# ADSL, Adenylosuccinate lyase in Homo sapiens (entries 1 to 252 of 1011)

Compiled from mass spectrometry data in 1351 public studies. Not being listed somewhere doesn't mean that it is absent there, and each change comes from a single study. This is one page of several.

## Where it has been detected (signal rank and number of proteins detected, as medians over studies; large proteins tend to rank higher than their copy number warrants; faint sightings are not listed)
* 2-cell embryo [rank 220 of 6100 (1 study)]
* lens [rank 89 of 880 (2 studies, 69 to 110)]
* germinal vesicle oocytes [rank 240 of 6000 (1 study)]
* RC-K8 cells [rank 280 of 7800 (1 study)]
* imBMEP-A cells [rank 220 of 3500 (1 study)]
* GSC456 glioblastoma stem cells [rank 360 of 7000 (1 study)]
* cerebral thrombus [rank 110 of 530 (1 study)]
* JeKo-1 cells [rank 360 of 5500 (1 study)]
* OV81.2 cells [rank 430 of 7200 (1 study)]
* COR-L24 cells [rank 500 of 8500 (1 study)]
* lymphoma cell lines [rank 520 of 9100 (1 study)]
* blastocyst [rank 420 of 5800 (1 study)]
* JJN-3 cells [rank 550 of 8400 (1 study)]
* intervertebral disc [rank 220 of 1400 (1 study)]
* HMy2.C1R cells [rank 560 of 7700 (1 study)]
* blood [rank 200 of 950 (3 studies, 48 to 220)]
* oocytes [rank 290 of 1900 (1 study)]
* SCaBER cells [rank 500 of 5400 (1 study)]
* H9 embryonic stem cells [rank 470 of 4600 (1 study)]
* red blood cells [rank 160 of 490 (9 studies, middle half 140 to 180)]
* PLB-985 cells [rank 570 of 5900 (1 study)]
* type 2 skeletal muscle fibers [rank 330 of 1900 (1 study)]
* Kasumi-1 cells [rank 510 of 4500 (3 studies, 510 to 600)]
* 1321N1 cells [rank 790 of 11000 (1 study)]
* giant cell tumor of bone cells [rank 650 of 7000 (1 study)]
* RS4;11 cells [rank 590 of 5800 (1 study)]
* reticulocytes [rank 260 of 1200 (1 study)]
* T24 cells [rank 590 of 5700 (3 studies, 520 to 750)]
* QBI-293 cells [rank 650 of 7000 (1 study)]
* HEK293T cells (Homo sapiens with Severe acute respiratory syndrome coronavirus 2) [rank 590 of 5200 (1 study)]
* JHOC-5 cells [rank 680 of 6900 (2 studies, 360 to 1000)]
* SK-N-BE(2)-C cells [rank 570 of 4700 (1 study)]
* SKM-1 cells [rank 650 of 6000 (1 study)]
* Jurkat cells [rank 650 of 5900 (18 studies, middle half 570 to 930)]
* KG-1 cells [rank 660 of 6000 (1 study)]
* memory T cells [rank 640 of 5500 (1 study)]
* ME-1 cells [rank 660 of 5800 (1 study)]
* HL-60 cells [rank 590 of 4600 (6 studies, 400 to 730)]
* H4 cells [rank 620 of 5100 (1 study)]
* SET-2 cells [rank 680 of 5900 (1 study)]
* skeletal muscle [rank 400 of 2100 (17 studies, middle half 330 to 450)]
* NCI-H929 cells [rank 820 of 8500 (1 study)]
* 293T cells [rank 670 of 5400 (2 studies, 490 to 840)]
* 293T cells (Homo sapiens with Severe acute respiratory syndrome coronavirus 2) [rank 800 of 7600 (1 study)]
* HEK293 Flp-In cells [rank 840 of 8400 (1 study)]
* KG-1a cells [rank 710 of 6000 (1 study)]
* LUHMES cells [rank 630 of 4700 (2 studies, 580 to 680)]
* OCI-AML2 cells [rank 670 of 5200 (2 studies, 580 to 760)]
* MOLT-4 cells [rank 690 of 5600 (2 studies, 560 to 820)]
* Ewing sarcoma cells [rank 800 of 7300 (1 study)]
* SIG-M5 cells [rank 720 of 5800 (1 study)]
* bladder cancer cell lines [rank 660 of 4900 (1 study)]
* bone marrow reticulocytes [rank 390 of 1700 (1 study)]
* Ramos cells [rank 630 of 4500 (5 studies, 380 to 1500)]
* NCI-H838 cells [rank 530 of 3100 (1 study)]
* ChiPS4 cells [rank 590 of 3900 (1 study)]
* A1847 cells [rank 640 of 4400 (1 study)]
* Huh7 xenograft tumor (Homo sapiens with Mus musculus) [rank 640 of 4400 (1 study)]
* HSB-2 cells [rank 560 of 3300 (1 study)]
* Ewing sarcoma xenograft tumors (Homo sapiens with Mus musculus) [rank 720 of 5600 (1 study)]
* T-REx-293 cells [rank 810 of 7100 (2 studies, 760 to 860)]
* CD4+CCR6+ T cells [rank 680 of 5000 (1 study)]
* OCI-AML3 cells [rank 640 of 4300 (3 studies, 610 to 870)]
* UT-7 cells [rank 740 of 5900 (1 study)]
* SaOS-2 cells [rank 820 of 7000 (1 study)]
* PL-21 cells [rank 740 of 5700 (1 study)]
* cervical squamous cell carcinoma cells [rank 780 of 6300 (1 study)]
* iPSC-derived midbrain progenitor cells [rank 800 of 6700 (1 study)]
* A549 cells (Homo sapiens with Simian adenovirus Y25 with Severe acute respiratory syndrome coronavirus 2) [rank 790 of 6400 (1 study)]
* OCI-AML5 cells [rank 760 of 5900 (1 study)]
* stem cell-derived cerebral organoids [rank 740 of 5600 (1 study)]
* U2OS cells [rank 700 of 5000 (19 studies, middle half 540 to 870)]
* A673 cells [rank 770 of 5900 (2 studies, 690 to 850)]
* induced pluripotent stem cells [rank 830 of 7000 (20 studies, middle half 630 to 1200)]
* CHME3 cells [rank 620 of 3800 (1 study)]
* THP-1 cells (Homo sapiens with Semliki Forest virus) [rank 700 of 4900 (1 study)]
* soleus muscle [rank 680 of 4700 (2 studies, 340 to 1000)]
* H4 neuroglioma cells [rank 590 of 3500 (1 study)]
* BLM cells [rank 890 of 7700 (1 study)]
* CD34+ hematopoietic stem/progenitor cells [rank 840 of 7000 (1 study)]
* conventional CD4+ T cells [rank 560 of 3000 (1 study)]
* Calu-3 cells (Homo sapiens with Severe acute respiratory syndrome coronavirus 2) [rank 880 of 7400 (4 studies, 640 to 1600)]
* MelJuSo cells [rank 720 of 5000 (2 studies, 590 to 860)]
* ACH-3P cells [rank 520 of 2600 (1 study)]
* intervertebral disc (Homo sapiens with Mycobacterium tuberculosis) [rank 380 of 1400 (1 study)]
* SW620 cells [rank 720 of 5000 (6 studies, 490 to 940)]
* NB1 cells [rank 930 of 8300 (2 studies, 750 to 1100)]
* NALM-6 cells [rank 920 of 8100 (1 study)]
* UM-UC-3 cells [rank 660 of 4100 (2 studies, 470 to 850)]
* embryonic stem cells [rank 870 of 7100 (6 studies, 690 to 1900)]
* A2780 cells [rank 890 of 7300 (3 studies, 740 to 1000)]
* CCRF-CEM cells [rank 630 of 3600 (1 study)]
* EOL-1 cells [rank 790 of 5900 (1 study)]
* MV4-11 cells [rank 830 of 6300 (6 studies, 750 to 1100)]
* Flp-In 293 cells [rank 910 of 7700 (1 study)]
* hematopoietic stem cells [rank 620 of 3500 (1 study)]
* SK-N-BE(2) cells [rank 850 of 6600 (2 studies, 720 to 980)]
* HEK293T cells [rank 730 of 4900 (49 studies, middle half 570 to 1000)]
* iPSC-derived myoblasts [rank 790 of 5700 (1 study)]
* MOLM-13 cells [rank 730 of 4800 (4 studies, 310 to 1000)]
* 143B cells [rank 710 of 4500 (1 study)]
* SK-MEL-147 cells [rank 940 of 8000 (1 study)]
* NT2-D1 cells [rank 730 of 4800 (1 study)]
* skeletal muscle fibers [rank 510 of 2300 (6 studies, 390 to 630)]
* trophectoderm-like cells [rank 980 of 8600 (1 study)]
* THP-1 macrophages (Homo sapiens with Vaccinia virus) [rank 900 of 7200 (1 study)]
* mural thrombus [rank 440 of 1700 (1 study)]
* PSN1 cells [rank 1000 of 8900 (1 study)]
* Expi293F cells [rank 620 of 3400 (1 study)]
* BxPC-3 cells [rank 620 of 3300 (3 studies, 620 to 1100)]
* A549-hACE2 cells (Homo sapiens with Severe acute respiratory syndrome coronavirus 2) [rank 890 of 6700 (1 study)]
* naive T cells [rank 800 of 5400 (1 study)]
* ES-2 cells [rank 770 of 4800 (1 study)]
* NCI-H1975 cells [rank 820 of 5500 (2 studies, 760 to 880)]
* iPS cells [rank 640 of 3400 (5 studies, 470 to 720)]
* OVSAHO cells [rank 790 of 5000 (1 study)]
* SD-1 cells [rank 840 of 5700 (1 study)]
* SK-MEL-28 cells [rank 930 of 7000 (2 studies, 720 to 1100)]
* embryoid bodies [rank 950 of 7200 (1 study)]
* type 1 skeletal muscle fibers [rank 490 of 1900 (1 study)]
* HAP1 cells [rank 940 of 7000 (12 studies, middle half 810 to 1200)]
* SKOV3-IP1 cells [rank 900 of 6300 (1 study)]
* HFFF-TERT fibroblasts [rank 940 of 6900 (2 studies, 900 to 970)]
* osteosarcoma cells [rank 950 of 7100 (1 study)]
* testis [rank 860 of 5700 (1 study)]
* Flp-In T-REx 293 cells [rank 1000 of 8300 (1 study)]
* HEL92.1.7 cells [rank 870 of 5800 (1 study)]
* SK-HEP-1 cells [rank 690 of 3600 (1 study)]
* A375 cells [rank 870 of 5800 (15 studies, middle half 700 to 1200)]
* OMM2.5 cells [rank 660 of 3400 (1 study)]
* retinal pigment epithelium [rank 970 of 7100 (1 study)]
* PNT1A cells [rank 840 of 5300 (1 study)]
* C1R cells [rank 540 of 2200 (1 study)]
* NBL-S cells [rank 720 of 3900 (1 study)]
* A549-hACE2 cells [rank 950 of 6700 (1 study)]
* CaOV3 cells [rank 820 of 5000 (1 study)]
* Caki-2 cells [rank 660 of 3300 (1 study)]
* ERα-CALUX cells [rank 800 of 4700 (1 study)]
* lymphoblastoid cells [rank 700 of 3600 (2 studies, 490 to 910)]
* iPSC-derived cardiomyocyte differentiation culture [rank 780 of 4400 (1 study)]
* HEK293 cells [rank 850 of 5300 (54 studies, middle half 600 to 1100)]
* lentoid bodies [rank 1100 of 8700 (1 study)]
* WM239A cells [rank 1000 of 7200 (1 study)]
* RPMI-8226 cells [rank 930 of 6200 (2 studies, 620 to 1200)]
* SK-MEL-239 cells [rank 810 of 4700 (1 study)]
* T2 cells [rank 820 of 4700 (1 study)]
* NCI-H1650 cells [rank 690 of 3300 (1 study)]
* CD4+ CAR-T cells [rank 850 of 5100 (1 study)]
* TEX cells [rank 980 of 6800 (1 study)]
* thymus [rank 660 of 3100 (1 study)]
* SW480 cells [rank 960 of 6500 (9 studies, middle half 830 to 1100)]
* P12-ICHIKAWA cells [rank 690 of 3300 (1 study)]
* HFFF-TERT fibroblasts (Homo sapiens with Vaccinia virus) [rank 1000 of 6900 (2 studies, 970 to 1000)]
* NCI-H23 cells [rank 890 of 5400 (2 studies, 870 to 910)]
* regulatory T cells [rank 670 of 3100 (1 study)]
* HUVEC [rank 960 of 6300 (6 studies, 700 to 2200)]
* muscle-tendon tissue [rank 660 of 3000 (1 study)]
* SW480 and SW620 cells [rank 740 of 3700 (1 study)]
* NLF cells [rank 730 of 3600 (1 study)]
* A549 cells (Homo sapiens with Influenza B virus) [rank 900 of 5300 (1 study)]
* SeAx cells [rank 730 of 3500 (1 study)]
* neural stem cells [rank 1100 of 8400 (2 studies, 770 to 1500)]
* SW1463 cells [rank 1200 of 8600 (1 study)]
* MOLT-16 cells [rank 720 of 3400 (1 study)]
* NT2 cells [rank 970 of 6100 (2 studies, 700 to 1300)]
* CD3+ T cells [rank 700 of 3100 (1 study)]
* HT-29 cells [rank 1100 of 7500 (5 studies, 1000 to 1400)]
* bronchoalveolar lavage fluid [rank 850 of 4600 (1 study)]
* B-ALL cells [rank 540 of 1800 (1 study)]
* organotypic epidermis [rank 1000 of 6700 (1 study)]
* HPNE cells [rank 890 of 4900 (1 study)]
* RD cells [rank 1100 of 7700 (2 studies, 590 to 1600)]
* HUVEC-CS cells [rank 980 of 5900 (1 study)]
* HPB-ALL cells [rank 720 of 3200 (1 study)]
* SK-N-BE(2) cells (Homo sapiens with Human alphaherpesvirus 3) [rank 950 of 5600 (1 study)]
* NCI-H2030 cells [rank 950 of 5600 (2 studies, 900 to 1000)]
* MM.1S cells [rank 960 of 5600 (8 studies, middle half 880 to 1200)]
* telencephalic organoids [rank 980 of 5900 (1 study)]
* pancreatic stellate cells [rank 830 of 4200 (1 study)]
* SEM cells [rank 1200 of 8100 (1 study)]
* OECM-1 cells [rank 1100 of 6700 (1 study)]
* LS180 cells [rank 1300 of 11000 (1 study)]
* HEK293T cells (Homo sapiens with Human immunodeficiency virus 2) [rank 370 of 810 (1 study)]
* LN-229 cells [rank 690 of 2900 (1 study)]
* endothelial cells [rank 850 of 4300 (1 study)]
* C-28/I2 cells [rank 800 of 3800 (1 study)]
* HFFF-TERT fibroblasts (Homo sapiens with human cytomegalovirus) [rank 990 of 5800 (1 study)]
* drain fluid [rank 500 of 1500 (1 study)]
* U1 cells (Homo sapiens with Human immunodeficiency virus 1) [rank 1000 of 6400 (1 study)]
* cultured adipocytes [rank 1000 of 6000 (1 study)]
* fibroblasts (Homo sapiens with human cytomegalovirus) [rank 1100 of 6600 (1 study)]
* HT-1080 cells [rank 930 of 5000 (5 studies, 560 to 1200)]
* epithelial cells [rank 700 of 2900 (1 study)]
* HCT116 cells [rank 930 of 5100 (34 studies, middle half 810 to 1100)]
* MD55A3 cells [rank 1100 of 7700 (1 study)]
* UPMD2 cells [rank 740 of 3200 (1 study)]
* cultured breast cell line [rank 1100 of 6900 (1 study)]
* PEER cells [rank 770 of 3400 (1 study)]
* HaCaT cells (Homo sapiens with Human alphaherpesvirus 1) [rank 1000 of 5800 (1 study)]
* heart left ventricle [rank 1100 of 6800 (2 studies, 1000 to 1200)]
* CD8+ CAR-T cells [rank 1100 of 6400 (1 study)]
* VCaP cells [rank 1100 of 6300 (2 studies, 780 to 1300)]
* RKO cells [rank 1000 of 5600 (8 studies, middle half 760 to 1200)]
* Caco-2 cells (Homo sapiens with Severe acute respiratory syndrome coronavirus 2) [rank 950 of 5100 (4 studies, 750 to 1100)]
* HepAD38 cells [rank 890 of 4400 (1 study)]
* LNCaP cells [rank 1000 of 6000 (7 studies, 750 to 2000)]
* MNT-1 cells [rank 1000 of 5800 (2 studies, 370 to 1700)]
* pluripotent stem cells [rank 1000 of 5600 (1 study)]
* K562 cells [rank 1000 of 5900 (23 studies, middle half 890 to 1400)]
* lung microvascular endothelial cells [rank 920 of 4600 (1 study)]
* activated CD4+ T cells [rank 800 of 3400 (1 study)]
* RCC4 cells [rank 1100 of 6300 (1 study)]
* diffuse intrinsic pontine glioma cells [rank 700 of 2600 (1 study)]
* THP-1 cells [rank 920 of 4400 (20 studies, middle half 720 to 1200)]
* fibroblasts (Homo sapiens with Murine respirovirus) [rank 1200 of 7300 (1 study)]
* MDA-MB-231-LM2 cells [rank 1000 of 5600 (1 study)]
* KARPAS-45 cells [rank 810 of 3400 (1 study)]
* A549 cells (Homo sapiens with Human adenovirus C serotype 5) [rank 1000 of 5600 (1 study)]
* urothelial tumor cells [rank 850 of 3700 (1 study)]
* tonsil [rank 1000 of 5000 (1 study)]
* EGI-1 cells [rank 1100 of 5800 (1 study)]
* Huh7 cells (Homo sapiens with Severe acute respiratory syndrome coronavirus 2) [rank 1100 of 5900 (2 studies, 1000 to 1100)]
* TT cells [rank 1300 of 8100 (1 study)]
* Huh1 cells [rank 1100 of 5900 (2 studies, 960 to 1200)]
* tumor pericytes [rank 1100 of 5600 (1 study)]
* C3A cells [rank 840 of 3400 (1 study)]
* MDA-MB-231 cells [rank 940 of 4300 (38 studies, middle half 740 to 1300)]
* OCI-Ly1 cells [rank 1300 of 7900 (1 study)]
* choroid plexus organoids [rank 1100 of 6300 (1 study)]
* Merkel cell carcinoma xenograft tumor (Homo sapiens with Mus musculus) [rank 1500 of 11000 (1 study)]
* hTERT RPE-1 cells [rank 1200 of 7100 (3 studies, 1100 to 1400)]
* KBM-7 cells [rank 1300 of 7500 (1 study)]
* DAOY cells [rank 1100 of 5900 (2 studies, 920 to 1300)]
* ALL-SIL cells [rank 840 of 3300 (1 study)]
* ML-2 cells [rank 1100 of 5800 (1 study)]
* dental pulp stem cells [rank 970 of 4400 (1 study)]
* SU-DIPGXIII cells [rank 750 of 2600 (1 study)]
* SCC13 cells [rank 970 of 4400 (1 study)]
* CD34+ bone marrow cells [rank 940 of 4100 (1 study)]
* AML blasts [rank 1100 of 5800 (2 studies, 960 to 1300)]
* bone marrow stromal stem cells [rank 900 of 3700 (1 study)]
* HK-2 cells [rank 1000 of 4600 (2 studies, 420 to 1600)]
* circulating osteoprogenitor cells [rank 790 of 2900 (1 study)]
* Panc-1 cells [rank 1100 of 5600 (8 studies, middle half 930 to 1400)]
* SUP-T1 cells [rank 770 of 2700 (2 studies, 640 to 900)]
* NIH:OVCAR-3 cells [rank 1000 of 4900 (1 study)]
* myocardium [rank 790 of 2800 (1 study)]
* BE(2)-C cells [rank 1100 of 5400 (2 studies, 1000 to 1200)]
* cultured cancer cells [rank 1400 of 8300 (1 study)]
* A549-ACE2 cells [rank 1100 of 5700 (3 studies, 480 to 1500)]
* DLD-1 cells [rank 970 of 4200 (8 studies, middle half 850 to 1200)]
* NB4 cells [rank 1000 of 4900 (2 studies, 960 to 1100)]